## Homo sapiens MCM5 DNA replication licensing factor MCM5 (entries 1 to 273 of 1092)

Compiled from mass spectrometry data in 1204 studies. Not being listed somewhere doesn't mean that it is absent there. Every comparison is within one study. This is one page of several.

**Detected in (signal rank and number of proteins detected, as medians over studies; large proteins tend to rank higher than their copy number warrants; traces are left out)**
- ventricular zone	rank 21 of 2600 (1 study)
- giant cell tumor of bone cells	rank 56 of 7000 (1 study)
- cervical squamous cell carcinoma cells	rank 64 of 6300 (1 study)
- TEX cells	rank 110 of 6800 (1 study)
- KBM-7 cells	rank 120 of 7500 (1 study)
- OCI-Ly1 cells	rank 120 of 7900 (1 study)
- WaGa cells (Homo sapiens with Merkel cell polyomavirus)	rank 93 of 4200 (1 study)
- KG-1 cells	rank 110 of 6000 (1 study)
- HL-60 cells	rank 100 of 4600 (6 studies, 61 to 370)
- JJN-3 cells	rank 140 of 8400 (1 study)
- MOLT-4 cells	rank 120 of 5600 (2 studies, 100 to 140)
- KYSE-270 cells	rank 150 of 8300 (1 study)
- NCI-H660 cells	rank 180 of 9500 (1 study)
- PeTa cells	rank 110 of 3700 (1 study)
- osteosarcoma cells	rank 160 of 7100 (1 study)
- MKL-1 cells (Homo sapiens with Merkel cell polyomavirus)	rank 120 of 3900 (1 study)
- PNT1A cells	rank 140 of 5300 (1 study)
- T2 cells	rank 140 of 4700 (1 study)
- OMM2.3 cells	rank 110 of 3300 (1 study)
- MAST109 cells	rank 190 of 8700 (1 study)
- COR-L24 cells	rank 190 of 8500 (1 study)
- CHP-212 cells	rank 92 of 1900 (1 study)
- SK-N-BE(2) cells (Homo sapiens with Human alphaherpesvirus 3)	rank 160 of 5600 (1 study)
- P12-ICHIKAWA cells	rank 120 of 3300 (1 study)
- A673 cells	rank 170 of 5900 (2 studies)
- NALM-6 cells	rank 200 of 8100 (1 study)
- acute myeloid leukemia cells	rank 150 of 4300 (1 study)
- RS4;11 cells	rank 180 of 5800 (1 study)
- SET-2 cells	rank 180 of 5900 (1 study)
- RC-K8 cells	rank 210 of 7800 (1 study)
- Kasumi-1 cells	rank 160 of 4500 (3 studies, 110 to 220)
- PEER cells	rank 140 of 3400 (1 study)
- Mast97 cells	rank 220 of 8700 (1 study)
- U1 cells (Homo sapiens with Human immunodeficiency virus 1)	rank 200 of 6400 (1 study)
- HPB-ALL cells	rank 140 of 3200 (1 study)
- D283 Med cells	rank 250 of 9600 (1 study)
- SU.86.86 cells	rank 230 of 7900 (1 study)
- PLB-985 cells	rank 200 of 5900 (1 study)
- Ewing sarcoma xenograft tumors (Homo sapiens with Mus musculus)	rank 200 of 5600 (1 study)
- OCI-AML2 cells	rank 190 of 5200 (2 studies, 160 to 230)
- EOL-1 cells	rank 200 of 5900 (1 study)
- embryonic stem cells	rank 230 of 7100 (6 studies, 98 to 580)
- ALL-SIL cells	rank 160 of 3300 (1 study)
- Burkitt lymphoma tumor	rank 190 of 4900 (1 study)
- LS180 cells	rank 290 of 11000 (1 study)
- low-grade serous ovarian cancer cells	rank 160 of 3400 (1 study)
- CD4+ T cells	rank 250 of 7700 (3 studies, 180 to 340)
- ML-2 cells	rank 220 of 5800 (1 study)
- HEL92.1.7 cells	rank 220 of 5800 (1 study)
- lymphoma cell lines	rank 280 of 9100 (1 study)
- 1321N1 cells	rank 300 of 11000 (1 study)
- iPSC-derived cardiac cells	rank 240 of 6800 (1 study)
- cultured cancer cells	rank 270 of 8300 (1 study)
- bladder cancer cell lines	rank 200 of 4900 (1 study)
- CHME3 cells	rank 180 of 3800 (1 study)
- A549 cells (Homo sapiens with Simian adenovirus Y25 with Severe acute respiratory syndrome coronavirus 2)	rank 240 of 6400 (1 study)
- GSC456 glioblastoma stem cells	rank 260 of 7000 (1 study)
- KARPAS-45 cells	rank 180 of 3400 (1 study)
- SNU-C5 cells (Homo sapiens with Escherichia coli)	rank 300 of 9100 (1 study)
- MDA-MB-435 cells	rank 140 of 2000 (1 study)
- SKM-1 cells	rank 240 of 6000 (1 study)
- KCNR cells	rank 290 of 8700 (1 study)
- JeKo-1 cells	rank 230 of 5500 (1 study)
- SaOS-2 cells	rank 260 of 7000 (1 study)
- CD34+ bone marrow cells	rank 200 of 4100 (1 study)
- PL-21 cells	rank 240 of 5700 (1 study)
- ME-1 cells	rank 240 of 5800 (1 study)
- THP-1 cells (Homo sapiens with Semliki Forest virus)	rank 220 of 4900 (1 study)
- NCI-H929 cells	rank 300 of 8500 (1 study)
- induced pluripotent stem cells	rank 270 of 7000 (20 studies, middle half 220 to 370)
- LOUCY cells	rank 200 of 3600 (1 study)
- KG-1a cells	rank 260 of 6000 (1 study)
- 293T cells (Homo sapiens with Severe acute respiratory syndrome coronavirus 2)	rank 290 of 7600 (1 study)
- SIG-M5 cells	rank 250 of 5800 (1 study)
- iPSC-derived cardiomyocyte differentiation culture	rank 220 of 4400 (1 study)
- CCRF-CEM cells	rank 200 of 3600 (1 study)
- U937 cells	rank 250 of 5400 (6 studies, 180 to 340)
- SNU-C5 cells	rank 300 of 8000 (1 study)
- OCI-AML3 cells	rank 230 of 4300 (3 studies, 190 to 760)
- A549 cells (Homo sapiens with Human adenovirus C serotype 5)	rank 260 of 5600 (1 study)
- Huh7 cells (Homo sapiens with SARS coronavirus)	rank 280 of 6500 (1 study)
- MOLT-16 cells	rank 210 of 3400 (1 study)
- UMRC-2 cells	rank 180 of 2400 (1 study)
- CD8+ CAR-T cells	rank 290 of 6400 (1 study)
- SD-1 cells	rank 270 of 5700 (1 study)
- OCI-AML5 cells	rank 280 of 5900 (1 study)
- HMC3 cells	rank 330 of 8100 (2 studies, 190 to 470)
- CD34+ hematopoietic stem/progenitor cells	rank 310 of 7000 (1 study)
- T-ALL cells	rank 260 of 4800 (2 studies, 250 to 260)
- Merkel cell carcinoma xenograft tumor (Homo sapiens with Mus musculus)	rank 380 of 11000 (1 study)
- SEM cells	rank 340 of 8100 (1 study)
- trophectoderm-like cells	rank 350 of 8600 (1 study)
- KMS-34 cells	rank 260 of 4700 (1 study)
- prostate tumor orthograft (Homo sapiens with Mus musculus)	rank 210 of 3000 (1 study)
- RPMI-8226 cells	rank 270 of 4900 (3 studies, 260 to 330)
- QBI-293 cells	rank 320 of 7000 (1 study)
- HSB-2 cells	rank 220 of 3300 (1 study)
- UT-7 cells	rank 300 of 5900 (1 study)
- Hep3B2.1-7 cells	rank 320 of 6600 (1 study)
- Mono-Mac-6 cells	rank 300 of 6000 (1 study)
- Panc 10.05 cells	rank 290 of 5500 (1 study)
- HAP1 cells	rank 330 of 7000 (12 studies, middle half 280 to 380)
- embryoid bodies	rank 340 of 7200 (1 study)
- pluripotent stem cells	rank 300 of 5600 (1 study)
- naive pluripotent stem cells	rank 260 of 4300 (1 study)
- Ewing sarcoma cells	rank 350 of 7300 (1 study)
- THP-1 macrophages (Homo sapiens with Vaccinia virus)	rank 350 of 7200 (1 study)
- Ramos cells	rank 280 of 4500 (5 studies, 160 to 1100)
- MM6 cells	rank 320 of 5900 (1 study)
- SUP-T1 cells	rank 210 of 2700 (2 studies, 130 to 300)
- HK-2 cells (Homo sapiens with Severe acute respiratory syndrome coronavirus 2)	rank 270 of 4300 (1 study)
- A549-hACE2 cells (Homo sapiens with Severe acute respiratory syndrome coronavirus 2)	rank 340 of 6700 (1 study)
- neural stem cells	rank 380 of 8400 (2 studies, 270 to 490)
- TT cells	rank 380 of 8100 (1 study)
- AC16 cells (Homo sapiens with Severe acute respiratory syndrome coronavirus 2)	rank 280 of 4400 (1 study)
- 293T cells	rank 310 of 5400 (2 studies, 300 to 320)
- THP-1 cells	rank 280 of 4400 (20 studies, middle half 230 to 540)
- LP-1 cells	rank 380 of 8100 (1 study)
- MDA-MB-231-LM2 cells	rank 320 of 5600 (1 study)
- OPM-2 cells	rank 380 of 8100 (1 study)
- Huh7 cells (Homo sapiens with Severe acute respiratory syndrome coronavirus 2)	rank 330 of 5900 (2 studies, 320 to 340)
- iPS cells	rank 250 of 3400 (5 studies, 220 to 520)
- Flp-In 293 cells	rank 380 of 7700 (1 study)
- vertebra bone marrow	rank 320 of 5400 (1 study)
- Expi293F cells	rank 250 of 3400 (1 study)
- NB4 cells	rank 310 of 4900 (2 studies, 180 to 430)
- Huh7 cells (Homo sapiens with MERS coronavirus)	rank 360 of 6900 (1 study)
- Flp-In T-REx 293 cells	rank 400 of 8300 (1 study)
- SK-MEL-28 cells	rank 370 of 7000 (2 studies, 360 to 370)
- activated CD4+ T cells	rank 260 of 3400 (1 study)
- medulloblastoma	rank 390 of 7700 (2 studies, 380 to 400)
- MCF7 and T47D cells	rank 380 of 7400 (1 study)
- stem cell-derived cerebral organoids	rank 340 of 5600 (1 study)
- medulloblastoma tumor	rank 410 of 8300 (1 study)
- A549 cells (Homo sapiens with Influenza A virus)	rank 380 of 7100 (4 studies, 320 to 1300)
- B-ALL cells	rank 190 of 1800 (1 study)
- A549-hACE2 cells	rank 370 of 6700 (1 study)
- HLE-B3 cells	rank 310 of 4600 (1 study)
- H9 embryonic stem cells	rank 310 of 4600 (1 study)
- SNU-423 cells	rank 370 of 6600 (1 study)
- iPSC-derived podocytes	rank 270 of 3400 (1 study)
- LX-2 cells	rank 410 of 7300 (2 studies, 270 to 540)
- mobilized peripheral blood CD34+ cells	rank 430 of 8300 (1 study)
- GP2d cells	rank 380 of 6200 (1 study)
- MM.1S cells	rank 360 of 5600 (8 studies, middle half 250 to 480)
- NT2-D1 cells	rank 330 of 4800 (1 study)
- mammary epithelial and breast cancer cell lines	rank 320 of 4300 (1 study)
- tumor pericytes	rank 370 of 5600 (1 study)
- A549-ACE2 cells	rank 370 of 5700 (3 studies, 180 to 610)
- RD cells (Homo sapiens with Enterovirus A71)	rank 250 of 2600 (1 study)
- Jurkat cells	rank 370 of 5600 (19 studies, middle half 290 to 500)
- gastric cancer cell lines	rank 430 of 7500 (1 study)
- A549-ACE2 cells (Homo sapiens with Severe acute respiratory syndrome coronavirus 2)	rank 380 of 5700 (3 studies, 200 to 660)
- lymphoblastoid cells	rank 300 of 3600 (2 studies, 290 to 300)
- HSMM-C3 cells	rank 320 of 4100 (1 study)
- SCC13 cells	rank 330 of 4400 (1 study)
- HCT116 cells	rank 370 of 5300 (33 studies, middle half 300 to 480)
- HCCLM3 cells	rank 390 of 5800 (1 study)
- C-28/I2 cells	rank 320 of 3800 (1 study)
- HFFF-TERT fibroblasts (Homo sapiens with Vaccinia virus)	rank 430 of 6900 (2 studies, 300 to 560)
- LM2 cells	rank 440 of 7400 (1 study)
- K562 cells	rank 400 of 5900 (24 studies, middle half 310 to 480)
- TIG-3 cells	rank 420 of 6700 (1 study)
- ERα-CALUX cells	rank 360 of 4700 (1 study)
- SW480 cells	rank 420 of 6500 (9 studies, middle half 330 to 570)
- NCI-H1568 cells	rank 440 of 7200 (1 study)
- 1BR3-hTERT cells	rank 460 of 7400 (1 study)
- neural stem cell spheroids	rank 270 of 2600 (1 study)
- T-REx-293 cells	rank 450 of 7100 (2 studies, 330 to 560)
- OV81.2 cells	rank 450 of 7200 (1 study)
- HEK293 Flp-In cells	rank 490 of 8400 (1 study)
- HFFF-TERT fibroblasts	rank 450 of 6900 (2 studies, 310 to 580)
- HEK293T cells (Homo sapiens with Severe acute respiratory syndrome coronavirus 2)	rank 390 of 5200 (1 study)
- 92-1 cells	rank 290 of 2900 (1 study)
- NB1 cells	rank 500 of 8300 (2 studies, 430 to 570)
- SK-N-BE(2) cells	rank 440 of 6600 (2 studies, 180 to 700)
- HCT-15 cells	rank 400 of 5400 (1 study)
- MV4-11 cells	rank 440 of 6300 (6 studies, 300 to 700)
- UM-UC-3 cells	rank 360 of 4100 (2 studies, 350 to 360)
- DU145 cells	rank 440 of 6200 (2 studies, 290 to 580)
- H441 cells	rank 480 of 7600 (3 studies, 200 to 870)
- LM3 cells	rank 410 of 5300 (1 study)
- LS174T cells	rank 380 of 4700 (2 studies, 370 to 400)
- Caco-2 cells (Homo sapiens with Severe acute respiratory syndrome coronavirus 2)	rank 400 of 5100 (4 studies, 270 to 490)
- HEK293T cells	rank 400 of 5100 (48 studies, middle half 270 to 570)
- KM12L4a cells	rank 420 of 5600 (1 study)
- A2780 cells	rank 440 of 6100 (4 studies, 340 to 690)
- HaCaT cells (Homo sapiens with Human alphaherpesvirus 1)	rank 430 of 5800 (1 study)
- LNCaP-abl cells	rank 240 of 1900 (1 study)
- MOLM-13 cells	rank 400 of 4800 (4 studies, 120 to 550)
- SW48 cells	rank 330 of 3400 (1 study)
- RKO cells	rank 420 of 5200 (9 studies, middle half 370 to 510)
- HEK293 cells	rank 430 of 5500 (51 studies, middle half 320 to 550)
- 451Lu cells	rank 360 of 4000 (1 study)
- osteoblasts	rank 490 of 7100 (1 study)
- hematopoietic stem cells	rank 350 of 3500 (1 study)
- SW620 cells	rank 420 of 5000 (6 studies, 360 to 590)
- MDA-MB-468 cells	rank 450 of 5600 (5 studies, 220 to 780)
- OMM2.5 cells	rank 350 of 3400 (1 study)
- C1R cells	rank 290 of 2200 (1 study)
- SH-SY5Y cells	rank 510 of 7100 (16 studies, middle half 320 to 700)
- U2OS cells	rank 420 of 4800 (20 studies, middle half 290 to 560)
- BJ-5ta cells	rank 490 of 6400 (1 study)
- LNCaP AI cells	rank 500 of 6700 (1 study)
- ovarian clear cell carcinoma cells	rank 480 of 6100 (1 study)
- OCI cells	rank 330 of 2900 (1 study)
- low-density neutrophils	rank 350 of 3200 (1 study)
- hESC-derived organoids	rank 530 of 7200 (1 study)
- fibroblasts (Homo sapiens with human cytomegalovirus)	rank 510 of 6600 (1 study)
- pelvis bone marrow	rank 470 of 5500 (1 study)
- CD4+ CAR-T cells	rank 450 of 5100 (1 study)
- BT-549 cells	rank 490 of 5900 (4 studies, 280 to 940)
- HEL cells	rank 470 of 5500 (1 study)
- SK-MEL-2 cells	rank 520 of 6600 (1 study)
- SUM159PT cells	rank 480 of 5600 (5 studies, 180 to 800)
- pelvis	rank 470 of 5400 (1 study)
- peripheral blood leukemia cells	rank 480 of 5600 (3 studies, 460 to 640)
- DAOY cells	rank 500 of 5900 (2 studies, 480 to 510)
- IGROV1 cells	rank 470 of 5200 (1 study)
- Huh1 cells	rank 500 of 5900 (2 studies, 380 to 610)
- T24 cells	rank 440 of 4400 (4 studies, 380 to 1100)
- OECM-1 cells	rank 540 of 6700 (1 study)
- SeAx cells	rank 390 of 3500 (1 study)
- SK-N-SH cells (Homo sapiens with Severe acute respiratory syndrome coronavirus 2)	rank 450 of 4600 (1 study)
- Huh7 cells	rank 540 of 6500 (14 studies, middle half 370 to 700)
- ChiPS4 cells	rank 420 of 3900 (1 study)
- pancreatic cancer cells	rank 540 of 6300 (3 studies, 520 to 1800)
- MIA PaCa-2 cells	rank 490 of 5100 (13 studies, middle half 410 to 820)
- BT-474 cells	rank 520 of 5800 (4 studies, 280 to 840)
- pancreatic stellate cells	rank 440 of 4200 (1 study)
- HUVEC-CS cells	rank 530 of 5900 (1 study)
- peripheral blood AML blasts	rank 510 of 5500 (1 study)
- H1299 cells	rank 590 of 7300 (3 studies, 420 to 910)
- MCF7 cells	rank 450 of 4200 (36 studies, middle half 350 to 700)
- HEK293A cells	rank 460 of 4400 (1 study)
- dermal microvascular endothelial cells	rank 570 of 6700 (2 studies, 530 to 610)
- JHOC-5 cells	rank 580 of 6900 (2 studies, 440 to 710)
- Caco-2 cells	rank 490 of 4900 (6 studies, 290 to 2900)
- neural progenitor cells	rank 570 of 6500 (4 studies, 380 to 920)
- leukemic stem/progenitor cells	rank 620 of 7800 (1 study)
- HFFF-TERT fibroblasts (Homo sapiens with Human betaherpesvirus 5)	rank 590 of 7000 (2 studies, 580 to 600)
- Patu-T cells	rank 370 of 2800 (1 study)
- EGI-1 cells	rank 540 of 5800 (1 study)
- NCI-H23 cells	rank 530 of 5400 (2 studies, 380 to 670)
- SW480 and SW620 cells	rank 430 of 3700 (1 study)
- A549 cells (Homo sapiens with Influenza B virus)	rank 520 of 5300 (1 study)
- urothelial tumoroids	rank 450 of 3800 (1 study)
- HMy2.C1R cells	rank 640 of 7700 (1 study)
- LS1034 cells	rank 650 of 7900 (1 study)
- induced regulatory T cells	rank 430 of 3500 (1 study)
- imBMEP-A cells	rank 440 of 3500 (1 study)
- RERF-LC-KJ cells	rank 420 of 3300 (1 study)
- Calu-3 cells	rank 640 of 7400 (2 studies, 430 to 860)
- OVCAR-8 cells	rank 580 of 6000 (3 studies, 330 to 630)
- 2102Ep cells	rank 420 of 3200 (1 study)
- H4 neuroglioma cells	rank 440 of 3500 (1 study)
- A431/CCKBR cells	rank 450 of 3500 (1 study)
- A549 cells	rank 600 of 6300 (28 studies, middle half 460 to 740)
- iPSC-derived midbrain progenitor cells	rank 620 of 6700 (1 study)
- SW1463 cells	rank 700 of 8600 (1 study)
- hTERT RPE-1 cells	rank 650 of 7100 (3 studies, 610 to 910)
- renal proximal tubular epithelial cells (Homo sapiens with BK polyomavirus)	rank 670 of 7500 (1 study)
- KM12 cells	rank 580 of 5500 (2 studies, 290 to 870)
- HFFF2 cells (Homo sapiens with Human betaherpesvirus 5)	rank 640 of 6800 (1 study)
- HSC-6 cells	rank 450 of 3200 (1 study)
- colon organoids	rank 460 of 3300 (3 studies, 390 to 1500)
- 143B cells	rank 530 of 4500 (1 study)
- MO3.13 cells	rank 320 of 1700 (4 studies, 230 to 890)
- telencephalic organoids	rank 600 of 5900 (1 study)
- colon cancer cells	rank 620 of 6100 (1 study)
- cerebral organoids	rank 600 of 5700 (8 studies, middle half 460 to 860)
- DKFZ-BT66 cells	rank 600 of 5700 (1 study)
- A1847 cells	rank 530 of 4400 (1 study)